**Fmc1 Protein FMC1 homolog, Rattus norvegicus [Q4G012]**

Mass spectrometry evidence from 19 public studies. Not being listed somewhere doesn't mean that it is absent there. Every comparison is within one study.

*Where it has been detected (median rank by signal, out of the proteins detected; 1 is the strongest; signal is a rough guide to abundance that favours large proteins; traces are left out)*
• kidney tubules; no. 1700 of 5900 (1 study)
• left ventricle; no. 1900 of 5400 (1 study)
• heart; no. 1800 of 4400 (7 studies, 1200 to 3900)
• heart left ventricle; no. 1600 of 3300 (3 studies, 1600 to 2300)
• frontal cortex; no. 2000 of 4800 (1 study)
• right ventricle; no. 2200 of 5300 (1 study)
• INS-1E cells; no. 3300 of 10000 (1 study)
• liver; no. 2500 of 5900 (2 studies, 2000 to 3000)
• right atrium; no. 2600 of 5700 (1 study)
• left atrium; no. 2700 of 5600 (1 study)
• glomerulus; no. 3200 of 6200 (1 study)
• bone marrow mesenchymal stromal cells; no. 3800 of 7300 (1 study)
• INS-1 cells; no. 3100 of 4600 (1 study)
• atrial cardiomyocytes; no. 3000 of 4400 (1 study)

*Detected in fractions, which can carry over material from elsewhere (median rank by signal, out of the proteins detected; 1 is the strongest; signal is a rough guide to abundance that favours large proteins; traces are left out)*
• INS-1E cells, membranes; no. 1700 of 9300 (1 study)

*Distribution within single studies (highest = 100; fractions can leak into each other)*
• fractions of INS-1E cells: membranes 100, whole 44, nucleus 14

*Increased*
• 7-day myotubes vs undifferentiated myoblasts [membrane-enriched fraction of rat L6 myoblast cell line differentiated into myotubes]: 1.9× (n=3)

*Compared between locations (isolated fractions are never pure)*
• membrane fraction vs total lysate [Rattus norvegicus INS-1E cells]: 1.9× higher (n=3)
• nucleus vs total lysate [Rattus norvegicus INS-1E cells]: 3.4× lower (n=3)
• tubules vs glomeruli, after ex vivo perifusion [Rattus norvegicus]: 3.9× higher (n=3)
• left atrium vs left ventricle [heart tissue of rats]: 2× lower (n=3)